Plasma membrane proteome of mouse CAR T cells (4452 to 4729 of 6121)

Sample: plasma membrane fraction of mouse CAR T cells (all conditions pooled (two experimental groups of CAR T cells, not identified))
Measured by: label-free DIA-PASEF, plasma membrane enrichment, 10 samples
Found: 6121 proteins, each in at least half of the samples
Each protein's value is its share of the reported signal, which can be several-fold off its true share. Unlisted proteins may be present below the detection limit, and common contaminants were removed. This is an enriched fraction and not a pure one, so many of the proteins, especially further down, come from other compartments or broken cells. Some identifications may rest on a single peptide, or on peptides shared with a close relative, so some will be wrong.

rank,symbol,description,share (ppm),detected in,known location
4452,Swap70,Switch-associated protein 70,11,10/10,cytoplasm and cell membrane
4453,Yod1,Ubiquitin thioesterase OTU1,11,10/10,cytoplasm
4454,Eed,Polycomb protein EED,11,10/10,nucleus and chromosome
4455,Dennd10,DENN domain-containing protein 10,11,10/10,late endosome
4456,Eif1ad,Probable RNA-binding protein EIF1AD,11,10/10,nucleus
4457,Ascc1,Activating signal cointegrator 1 complex subunit 1,11,10/10,nucleus
4458,Slc35b4,Nucleotide sugar transporter SLC35B4,11,10/10,endoplasmic reticulum
4459,Ppp3cc,Serine/threonine-protein phosphatase 2B catalytic subunit gamma isoform,11,10/10,mitochondrion
4460,Tstd3,Thiosulfate sulfurtransferase/rhodanese-like domain-containing protein 3,11,10/10,
4461,Tmed8,Protein TMED8,11,10/10,
4462,Ppip5k2,Inositol hexakisphosphate and diphosphoinositol-pentakisphosphate kinase 2,11,10/10,cytoplasm and cytosol
4463,Rnf181,E3 ubiquitin-protein ligase RNF181,11,10/10,
4464,Pkn2,Serine/threonine-protein kinase N2,11,10/10,cytoplasm and nucleus
4465,Nop9,Nucleolar protein 9,11,10/10,
4466,Ccdc25,Coiled-coil domain-containing protein 25,11,10/10,cell membrane and endomembrane system
4467,Ercc4,DNA repair endonuclease XPF,11,10/10,nucleus and chromosome
4468,Tmub1,Transmembrane and ubiquitin-like domain-containing protein 1,11,10/10,membrane and postsynaptic cell membrane
4469,Slc26a6,Solute carrier family 26 member 6,11,10/10,cell membrane and apical cell membrane
4470,Ppwd1,Peptidylprolyl isomerase domain and WD repeat-containing protein 1,11,10/10,nucleus
4471,Steap3,Metalloreductase STEAP3,11,8/10,endosome membrane
4472,Nme7,Nucleoside diphosphate kinase homolog 7,11,7/10,cytoplasm and cytoskeleton
4473,Get4,Golgi to ER traffic protein 4 homolog,11,10/10,cytoplasm and cytosol
4474,Ppig,Peptidyl-prolyl cis-trans isomerase G,11,10/10,nucleus
4475,Mov10,Putative helicase MOV-10,11,9/10,cytoplasm and p-body
4476,Cdk5rap1,Mitochondrial tRNA methylthiotransferase CDK5RAP1,11,6/10,mitochondrion
4477,Pcyt1a,Choline-phosphate cytidylyltransferase A,11,10/10,cytoplasm and cytosol
4478,Nopchap1,NOP protein chaperone 1,11,9/10,nucleus
4479,Rgn,Regucalcin,11,10/10,cytoplasm
4480,Myh14,Myosin-14,11,6/10,
4481,Trim32,E3 ubiquitin-protein ligase TRIM32,11,10/10,cytoplasm
4482,Map2k7,Dual specificity mitogen-activated protein kinase kinase 7,11,8/10,nucleus and cytoplasm
4483,Ap1s1,AP-1 complex subunit sigma-1A,11,10/10,Golgi and cytoplasmic vesicle membrane
4484,Scaf8,SR-related and CTD-associated factor 8,11,10/10,nucleus
4485,Fhl3,Four and a half LIM domains protein 3,11,10/10,nucleus and cytoplasm
4486,Utp15,U3 small nucleolar RNA-associated protein 15 homolog,11,10/10,nucleus and nucleolus
4487,Tfip11,Tuftelin-interacting protein 11,11,10/10,cytoplasm and nucleus
4488,Acap2,"Arf-GAP with coiled-coil, ANK repeat and PH domain-containing protein 2",11,10/10,endosome membrane and cell membrane
4489,Arhgef39,Rho guanine nucleotide exchange factor 39,11,10/10,cell membrane
4490,Zfyve19,Abscission/NoCut checkpoint regulator,11,10/10,cytoplasm and cytoskeleton
4491,Tep1,Telomerase protein component 1,11,10/10,nucleus and chromosome
4492,Rttn,Rotatin,11,10/10,cytoplasm and cytoskeleton
4493,Pgls,6-phosphogluconolactonase,11,10/10,cytoplasm
4494,Dbt,"Lipoamide acyltransferase component of branched-chain alpha-keto acid dehydrogenase complex, mitochondrial",11,10/10,mitochondrion
4495,Ptrhd1,Putative peptidyl-tRNA hydrolase PTRHD1,11,10/10,
4496,Ndrg2,Protein NDRG2,11,10/10,cytoplasm and perinuclear region
4497,Rrn3,RNA polymerase I-specific transcription initiation factor RRN3,11,10/10,nucleus and nucleolus
4498,Kif22,Kinesin-like protein KIF22,11,9/10,nucleus and cytoplasm
4499,Snx12,Sorting nexin-12,11,10/10,membrane
4500,Clspn,Claspin,11,10/10,nucleus
4501,Rad17,Cell cycle checkpoint protein RAD17,11,10/10,nucleus and chromosome
4502,Cyld,Ubiquitin carboxyl-terminal hydrolase CYLD,11,10/10,cytoplasm and perinuclear region
4503,Tnfrsf23,Tumor necrosis factor receptor superfamily member 23,11,10/10,cell membrane
4504,Dcun1d1,DCN1-like protein 1,11,10/10,nucleus and cytoplasm
4505,Pomk,Protein O-mannose kinase,11,9/10,endoplasmic reticulum
4506,Ptdss2,Phosphatidylserine synthase 2,11,7/10,endoplasmic reticulum and membrane
4507,Entpd6,Ectonucleoside triphosphate diphosphohydrolase 6,11,10/10,Golgi and secreted
4508,Coa6,Cytochrome c oxidase assembly factor 6 homolog,11,9/10,mitochondrion
4509,Ugp2,UTP--glucose-1-phosphate uridylyltransferase,11,10/10,cytoplasm
4510,Champ1,Chromosome alignment-maintaining phosphoprotein 1,11,9/10,nucleus and chromosome
4511,Rptor,Regulatory-associated protein of mTOR,11,10/10,cytoplasm and lysosome
4512,Tmem161a,Transmembrane protein 161A,11,10/10,membrane
4513,Rps6ka4,Ribosomal protein S6 kinase alpha-4,11,10/10,nucleus
4514,Sdr9c7,Short-chain dehydrogenase/reductase family 9C member 7,11,9/10,cytoplasm
4515,Rab2b,Ras-related protein Rab-2B,11,10/10,cell membrane and endoplasmic reticulum
4516,Crtc3,CREB-regulated transcription coactivator 3,11,9/10,nucleus and cytoplasm
4517,Bad,Bcl2-associated agonist of cell death,11,10/10,mitochondrion and cytoplasm
4518,Selenoo,"Protein adenylyltransferase SelO, mitochondrial",11,8/10,mitochondrion
4519,Cd40,Tumor necrosis factor receptor superfamily member 5,11,9/10,cell membrane and secreted
4520,Dcbld2,"Discoidin, CUB and LCCL domain-containing protein 2",11,10/10,membrane
4521,Cwc27,Spliceosome-associated protein CWC27 homolog,11,9/10,nucleus
4522,Adck1,AarF domain-containing protein kinase 1,11,10/10,mitochondrion
4523,Fkbp15,FK506-binding protein 15,11,10/10,cytoplasm and cell projection
4524,Nmt2,Glycylpeptide N-tetradecanoyltransferase 2,11,10/10,cytoplasm and membrane
4525,Lrrc20,Leucine-rich repeat-containing protein 20,11,10/10,
4526,Ppp2r5e,Serine/threonine-protein phosphatase 2A 56 kDa regulatory subunit epsilon isoform,11,10/10,cytoplasm
4527,P01740,T-cell receptor gamma chain V region V108A,11,9/10,
4528,Hddc2,5'-deoxynucleotidase HDDC2,11,10/10,
4529,Tpx2,Targeting protein for Xklp2,11,10/10,nucleus and cytoplasm
4530,Trim26,Tripartite motif-containing protein 26,11,10/10,cytoplasm and nucleus
4531,Golph3l,Golgi phosphoprotein 3-like,11,10/10,Golgi
4532,Acbd6,Acyl-CoA-binding domain-containing protein 6,11,10/10,cytoplasm and nucleus
4533,Bckdhb,"2-oxoisovalerate dehydrogenase subunit beta, mitochondrial",11,6/10,mitochondrion
4534,Dctn3,Dynactin subunit 3,11,10/10,cytoplasm and cytoskeleton
4535,Them4,Acyl-coenzyme A thioesterase THEM4,11,10/10,cell membrane and cell projection
4536,Gdap2,Ganglioside-induced differentiation-associated protein 2,11,10/10,
4537,Pitpna,Phosphatidylinositol transfer protein alpha isoform,11,10/10,cytoplasm and nucleus
4538,Gan,Gigaxonin,11,10/10,cytoplasm and cytoskeleton
4539,Jtb,Protein JTB,11,10/10,membrane and mitochondrion
4540,Bloc1s4,Biogenesis of lysosome-related organelles complex 1 subunit 4,11,8/10,cytoplasm
4541,Ythdc2,3'-5' RNA helicase YTHDC2,11,10/10,cytoplasm and perinuclear region
4542,Exosc9,Exosome complex component RRP45,11,10/10,cytoplasm and nucleus
4543,Ssbp2/Ssbp3,Single-stranded DNA-binding protein 2,11,10/10,nucleus
4544,Tmem115,Transmembrane protein 115,11,10/10,Golgi
4545,Ntpcr,Cancer-related nucleoside-triphosphatase homolog,11,10/10,
4546,Ndufa12,NADH dehydrogenase [ubiquinone] 1 alpha subcomplex subunit 12,11,10/10,mitochondrion
4547,Drg1,Developmentally-regulated GTP-binding protein 1,11,10/10,nucleus and cytoplasm
4548,Slfn9,Schlafen family member 9,11,10/10,cytoplasm
4549,Gimap6,GTPase IMAP family member 6,11,10/10,cytoplasm and cytosol
4550,Fgd3,"FYVE, RhoGEF and PH domain-containing protein 3",11,10/10,cytoplasm and cytoskeleton
4551,Cox7a2,"Cytochrome c oxidase subunit 7A2, mitochondrial",11,10/10,mitochondrion
4552,Cbarp,Voltage-dependent calcium channel beta subunit-associated regulatory protein,11,10/10,cytoplasmic vesicle and secretory vesicle
4553,Foxk1,Forkhead box protein K1,11,10/10,nucleus and cytoplasm
4554,Obi1,ORC ubiquitin ligase 1,11,10/10,chromosome
4555,Cul1,Cullin-1,11,10/10,
4556,Rbbp5,Retinoblastoma-binding protein 5,11,10/10,nucleus
4557,Vamp2,Vesicle-associated membrane protein 2,11,7/10,cytoplasmic vesicle and secretory vesicle
4558,Gle1,mRNA export factor GLE1,11,10/10,nucleus and cytoplasm
4559,Nfatc3,"Nuclear factor of activated T-cells, cytoplasmic 3",11,10/10,cytoplasm and nucleus
4560,Arl3,ADP-ribosylation factor-like protein 3,11,10/10,Golgi and cytoplasm
4561,Aldh16a1,Aldehyde dehydrogenase family 16 member A1,11,10/10,
4562,Gnpda2,Glucosamine-6-phosphate deaminase 2,11,9/10,cytoplasm
4563,Tmbim1,Protein lifeguard 3,11,8/10,membrane and lysosome
4564,Usp38,Ubiquitin carboxyl-terminal hydrolase 38,11,10/10,cytoplasm and nucleus
4565,Uhrf1,E3 ubiquitin-protein ligase UHRF1,11,10/10,nucleus
4566,Pom121,Nuclear envelope pore membrane protein POM 121,11,10/10,nucleus and nuclear pore complex
4567,Rnf19b,E3 ubiquitin-protein ligase RNF19B,11,10/10,cytoplasmic granule membrane and endoplasmic reticulum
4568,Vps53,Vacuolar protein sorting-associated protein 53 homolog,11,9/10,Golgi and endosome membrane
4569,Paxbp1,PAX3- and PAX7-binding protein 1,11,10/10,nucleus
4570,Tspan31,Tetraspanin-31,11,10/10,membrane
4571,Thnsl1,Threonine synthase-like 1,11,9/10,
4572,Eloc,Elongin-C,11,10/10,nucleus
4573,Tfdp1,Transcription factor Dp-1,11,10/10,nucleus and cytoplasm
4574,Stk11ip,Serine/threonine-protein kinase 11-interacting protein,11,8/10,cytoplasm
4575,Gtf2h2,General transcription factor IIH subunit 2,11,10/10,nucleus
4576,Prp4k,Serine/threonine-protein kinase PRP4 homolog,11,10/10,nucleus and chromosome
4577,Smg5,Nonsense-mediated mRNA decay factor SMG5,11,10/10,cytoplasm and nucleus
4578,Gtf3c1,General transcription factor 3C polypeptide 1,11,10/10,nucleus
4579,Zbtb8os,Protein archease,11,8/10,
4580,Gripap1,GRIP1-associated protein 1,11,9/10,early endosome membrane and recycling endosome membrane
4581,Mapk9,Mitogen-activated protein kinase 9,11,10/10,cytoplasm and nucleus
4582,Nudt3,Diphosphoinositol polyphosphate phosphohydrolase 1,11,7/10,cytoplasm and nucleus
4583,Trmt5,tRNA (guanine(37)-N(1))-methyltransferase,11,10/10,mitochondrion and nucleus
4584,Etnk1,Ethanolamine kinase 1,11,10/10,cytoplasm
4585,Map3k7,Mitogen-activated protein kinase kinase kinase 7,11,10/10,cytoplasm and cell membrane
4586,Dis3l2,DIS3-like exonuclease 2,11,10/10,cytoplasm and p-body
4587,Ppp6c,Serine/threonine-protein phosphatase 6 catalytic subunit,11,10/10,mitochondrion and cytoplasm
4588,Ppp4r1,Serine/threonine-protein phosphatase 4 regulatory subunit 1,11,10/10,
4589,Angel1,Protein angel homolog 1,11,9/10,
4590,Mib1,E3 ubiquitin-protein ligase MIB1,11,9/10,cytoplasm and cytoskeleton
4591,Tle3,Transducin-like enhancer protein 3,10,10/10,nucleus
4592,Golga1,Golgin subfamily A member 1,10,10/10,Golgi and cytoplasmic vesicle
4593,Iap,IgE-binding protein,10,10/10,
4594,Dnlz,DNL-type zinc finger protein,10,7/10,mitochondrion
4595,Dhx36,ATP-dependent DNA/RNA helicase DHX36,10,10/10,nucleus and cytoplasm
4596,Myh4,Myosin-4,10,10/10,cytoplasm and myofibril
4597,Spry2,Protein sprouty homolog 2,10,10/10,cytoplasm and cytoskeleton
4598,Commd8,COMM domain-containing protein 8,10,9/10,cytoplasm and nucleus
4599,Kiaa2013,Uncharacterized protein KIAA2013,10,9/10,membrane
4600,Clec11a,C-type lectin domain family 11 member A,10,10/10,cytoplasm and secreted
4601,Snap29,Synaptosomal-associated protein 29,10,10/10,cytoplasm and Golgi
4602,Ctso,Cathepsin O,10,9/10,lysosome
4603,Atp5pf,"ATP synthase peripheral stalk subunit F6, mitochondrial",10,10/10,mitochondrion
4604,Pip4p1,"Type 1 phosphatidylinositol 4,5-bisphosphate 4-phosphatase",10,8/10,late endosome membrane and lysosome
4605,Pigt,GPI-anchor transamidase component PIGT,10,10/10,endoplasmic reticulum
4606,Vps33a,Vacuolar protein sorting-associated protein 33A,10,9/10,cytoplasmic vesicle and late endosome membrane
4607,Gtf3c5,General transcription factor 3C polypeptide 5,10,10/10,nucleus
4608,Malt1,Mucosa-associated lymphoid tissue lymphoma translocation protein 1 homolog,10,10/10,cytoplasm and perinuclear region
4609,Rnf145,RING finger protein 145,10,10/10,endoplasmic reticulum
4610,Ghdc,GH3 domain-containing protein,10,10/10,endoplasmic reticulum and nucleus
4611,Rab5if,GEL complex subunit OPTI,10,10/10,endoplasmic reticulum and mitochondrion
4612,Myo1c,Unconventional myosin-Ic,10,9/10,cytoplasm and nucleus
4613,Olr1,Oxidized low-density lipoprotein receptor 1,10,5/10,cell membrane and membrane raft
4614,Serpinh1,Serpin H1,10,10/10,endoplasmic reticulum
4615,Mettl15,12S rRNA N(4)-cytidine methyltransferase METTL15,10,10/10,mitochondrion
4616,Sms,Spermine synthase,10,9/10,
4617,Zfp42,Zinc finger protein 42,10,10/10,nucleus
4618,Samd9l,Sterile alpha motif domain-containing protein 9-like,10,10/10,early endosome and mitochondrion
4619,Mettl2,tRNA N(3)-cytidine methyltransferase METTL2,10,10/10,cytoplasm
4620,Pptc7,Protein phosphatase PTC7 homolog,10,10/10,mitochondrion
4621,Brox,BRO1 domain-containing protein BROX,10,10/10,nucleus
4622,Aldoc,Fructose-bisphosphate aldolase C,10,10/10,
4623,Snx16,Sorting nexin-16,10,7/10,early endosome membrane and late endosome membrane
4624,Ubxn8,UBX domain-containing protein 8,10,10/10,endoplasmic reticulum
4625,Zfand6,AN1-type zinc finger protein 6,10,10/10,cytoplasm
4626,Dbr1,Lariat debranching enzyme,10,10/10,nucleus
4627,Tox4,TOX high mobility group box family member 4,10,10/10,nucleus and chromosome
4628,Rpf2,Ribosome production factor 2 homolog,10,9/10,nucleus and nucleolus
4629,Fanca,Fanconi anemia group A protein homolog,10,10/10,nucleus and cytoplasm
4630,Prkar2b,cAMP-dependent protein kinase type II-beta regulatory subunit,10,9/10,cytoplasm and cell membrane
4631,Anks1a,Ankyrin repeat and SAM domain-containing protein 1A,10,10/10,cytoplasm and cell projection
4632,Nod1,Nucleotide-binding oligomerization domain-containing protein 1,10,8/10,cell membrane and apical cell membrane
4633,Bag2,BAG family molecular chaperone regulator 2,10,9/10,
4634,Sts,Steryl-sulfatase,10,10/10,microsome membrane and endoplasmic reticulum
4635,Pole2,DNA polymerase epsilon subunit 2,10,8/10,nucleus
4636,Noct,Nocturnin,10,9/10,cytoplasm and nucleus
4637,Cdyl2,Chromodomain Y-like protein 2,10,9/10,nucleus
4638,Sec24a,Protein transport protein Sec24A,10,10/10,cytoplasmic vesicle and copii-coated vesicle membrane
4639,Mtfr2,Mitochondrial fission regulator 2,10,10/10,mitochondrion
4640,Spred1,"Sprouty-related, EVH1 domain-containing protein 1",10,10/10,cell membrane and membrane
4641,Pex11b,Peroxisomal membrane protein 11B,10,10/10,peroxisome
4642,Thoc6,THO complex subunit 6 homolog,10,9/10,nucleus
4643,Hook3,Protein Hook homolog 3,10,10/10,cytoplasm and cytoskeleton
4644,Itprid2,Protein ITPRID2,10,10/10,cytoplasm
4645,Siae,Sialate O-acetylesterase,10,10/10,lysosome and cytoplasm
4646,Cytip,Cytohesin-interacting protein,10,8/10,cytoplasm and early endosome
4647,Aco1,Cytoplasmic aconitate hydratase,10,10/10,cytoplasm and cytosol
4648,Xkr5,XK-related protein 5,10,9/10,cell membrane
4649,Vps35l,VPS35 endosomal protein-sorting factor-like,10,10/10,membrane and endosome
4650,Pdcl,Phosducin-like protein,10,10/10,cell projection and cilium
4651,Hdhd2,Haloacid dehalogenase-like hydrolase domain-containing protein 2,10,10/10,
4652,Atf7ip,Activating transcription factor 7-interacting protein 1,10,10/10,nucleus
4653,Calcrl,Calcitonin gene-related peptide type 1 receptor,10,10/10,cell membrane
4654,Dpy19l1,Protein C-mannosyl-transferase DPY19L1,10,10/10,endoplasmic reticulum
4655,Rnf157,E3 ubiquitin ligase Rnf157,10,10/10,cytoplasm
4656,FRRS1,Ferric-chelate reductase 1,10,10/10,membrane
4657,Erlin1,Erlin-1,10,10/10,endoplasmic reticulum
4658,Ugdh,UDP-glucose 6-dehydrogenase,10,10/10,
4659,Neu1,Sialidase-1,10,10/10,lysosome and cell membrane
4660,Mrpl57,Large ribosomal subunit protein mL63,10,10/10,mitochondrion
4661,Top2b,DNA topoisomerase 2-beta,10,10/10,nucleus and nucleolus
4662,Tbxa2r,Thromboxane A2 receptor,10,10/10,cell membrane
4663,Mpc1,Mitochondrial pyruvate carrier 1,10,7/10,mitochondrion
4664,Dgat1,Diacylglycerol O-acyltransferase 1,10,10/10,endoplasmic reticulum
4665,Sytl3,Synaptotagmin-like protein 3,10,10/10,endomembrane system
4666,Pstk,L-seryl-tRNA(Sec) kinase,10,9/10,
4667,Trmt1l,tRNA (guanine(27)-N(2))-dimethyltransferase,10,10/10,nucleus and nucleolus
4668,Setd2,Histone-lysine N-methyltransferase SETD2,10,10/10,nucleus and chromosome
4669,Pcmtd2,Protein-L-isoaspartate O-methyltransferase domain-containing protein 2,10,10/10,cytoplasm
4670,Fut11,GDP-fucose protein O-fucosyltransferase 4,10,10/10,endoplasmic reticulum
4671,Cstf2t,Cleavage stimulation factor subunit 2 tau variant,9.9,8/10,nucleus
4672,Zranb2,Zinc finger Ran-binding domain-containing protein 2,9.9,10/10,nucleus
4673,Chmp7,Charged multivesicular body protein 7,9.9,6/10,cytoplasm and nucleus
4674,Gcc1,GRIP and coiled-coil domain-containing protein 1,9.9,9/10,cytoplasm and Golgi
4675,Rprd2,Regulation of nuclear pre-mRNA domain-containing protein 2,9.9,10/10,
4676,Ankrd54,Ankyrin repeat domain-containing protein 54,9.9,10/10,nucleus and cytoplasm
4677,Rbm15,RNA-binding protein 15,9.9,10/10,nucleus and nucleoplasm
4678,Pfdn1,Prefoldin subunit 1,9.9,6/10,
4679,Nop14,Nucleolar protein 14,9.9,10/10,nucleus and nucleolus
4680,Racgap1,Rac GTPase-activating protein 1,9.9,10/10,nucleus and cytoplasm
4681,Mcfd2,Multiple coagulation factor deficiency protein 2 homolog,9.9,10/10,endoplasmic reticulum and Golgi
4682,Alkbh3,Alpha-ketoglutarate-dependent dioxygenase alkB homolog 3,9.9,10/10,nucleus and cytoplasm
4683,Lgalsl,Galectin-related protein,9.9,10/10,
4684,Cdk17,Cyclin-dependent kinase 17,9.9,10/10,
4685,Slc36a1,Proton-coupled amino acid transporter 1,9.9,10/10,cell membrane and apical cell membrane
4686,Pdcd2l,Programmed cell death protein 2-like,9.8,10/10,
4687,Hps5,BLOC-2 complex member HPS5,9.8,10/10,cytoplasm and cytosol
4688,Tmem106a,Transmembrane protein 106A,9.8,8/10,cell membrane
4689,Klhl6,Kelch-like protein 6,9.8,10/10,
4690,Uap1,UDP-N-acetylhexosamine pyrophosphorylase,9.8,10/10,cytoplasm and cytosol
4691,Cpped1,Serine/threonine-protein phosphatase CPPED1,9.8,10/10,cytoplasm
4692,Wasf2,Actin-binding protein WASF2,9.8,10/10,cytoplasm and cytoskeleton
4693,Mrps12,Small ribosomal subunit protein uS12m,9.8,10/10,mitochondrion
4694,Rnasel,2-5A-dependent ribonuclease,9.8,10/10,cytoplasm and mitochondrion
4695,Thg1l,Probable tRNA(His) guanylyltransferase,9.8,9/10,cytoplasm and mitochondrion
4696,Cox7a2l,"Cytochrome c oxidase subunit 7A2-like, mitochondrial",9.8,9/10,mitochondrion
4697,Xrcc1,DNA repair protein XRCC1,9.8,9/10,nucleus and chromosome
4698,Nmi,N-myc-interactor,9.8,10/10,cytoplasm and nucleus
4699,Psmg3,Proteasome assembly chaperone 3,9.8,10/10,
4700,Pola2,DNA polymerase alpha subunit B,9.8,10/10,nucleus
4701,Tcf25,Ribosome quality control complex subunit TCF25,9.8,10/10,nucleus and cytoplasm
4702,Ccdc90b,"Coiled-coil domain-containing protein 90B, mitochondrial",9.8,10/10,mitochondrion
4703,Galnt10,Polypeptide N-acetylgalactosaminyltransferase 10,9.8,10/10,Golgi
4704,Lancl1,Glutathione S-transferase LANCL1,9.7,9/10,cytoplasm and cell membrane
4705,Ciao2b,Cytosolic iron-sulfur assembly component 2B,9.7,10/10,nucleus and cytoplasm
4706,Trex1,Three-prime repair exonuclease 1,9.7,8/10,nucleus and cytoplasm
4707,Pigb,"GPI alpha-1,2-mannosyltransferase 3",9.7,10/10,endoplasmic reticulum
4708,Ncapd3,Condensin-2 complex subunit D3,9.7,10/10,nucleus
4709,Mtrfr,Mitochondrial translation release factor in rescue,9.7,8/10,mitochondrion
4710,Ftsj3,pre-rRNA 2'-O-ribose RNA methyltransferase FTSJ3,9.7,10/10,nucleus and nucleolus
4711,Ncbp3,Nuclear cap-binding protein subunit 3,9.7,9/10,nucleus and cytoplasm
4712,Fbxl20,F-box/LRR-repeat protein 20,9.7,10/10,cytoplasm
4713,Arhgap17,Rho GTPase-activating protein 17,9.7,10/10,membrane and cytoplasm
4714,Incenp,Inner centromere protein,9.7,10/10,chromosome and centromere
4715,Qdpr,Dihydropteridine reductase,9.7,10/10,
4716,Rin3,Ras and Rab interactor 3,9.7,10/10,cytoplasm and cytoplasmic vesicle
4717,Socs1,Suppressor of cytokine signaling 1,9.7,10/10,nucleus and cytoplasmic vesicle
4718,Sra1,Steroid receptor RNA activator 1,9.6,10/10,nucleus and cytoplasm
4719,Mrpl54,Large ribosomal subunit protein mL54,9.6,9/10,mitochondrion
4720,Psen2,Presenilin-2,9.6,7/10,endoplasmic reticulum and Golgi
4721,Smc3,Structural maintenance of chromosomes protein 3,9.6,10/10,nucleus and chromosome
4722,Rassf8,Ras association domain-containing protein 8,9.6,8/10,
4723,Pbk,Lymphokine-activated killer T-cell-originated protein kinase,9.6,10/10,
4724,Pcif1,mRNA (2'-O-methyladenosine-N(6)-)-methyltransferase,9.6,10/10,nucleus
4725,C5ar1,C5a anaphylatoxin chemotactic receptor 1,9.6,9/10,cell membrane and cytoplasmic vesicle
4726,Rrp15,RRP15-like protein,9.6,9/10,
4727,Psmd5,26S proteasome non-ATPase regulatory subunit 5,9.6,10/10,
4728,Gsto1/Gsto2,Glutathione S-transferase omega-1,9.6,10/10,cytoplasm and cytosol
4729,Fhip2a,FHF complex subunit HOOK interacting protein 2A,9.6,10/10,